Pate14 Prostate and testis expressed protein 14, Mus musculus

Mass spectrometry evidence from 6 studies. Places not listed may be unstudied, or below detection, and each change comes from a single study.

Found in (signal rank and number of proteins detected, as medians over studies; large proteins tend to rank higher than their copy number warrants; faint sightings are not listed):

seminal vesicle fluid	#9 of 530 (2 studies)
prostate	#600 of 3100 (2 studies, 420 to 770)
urine	#680 of 1200 (2 studies, 260 to 1100)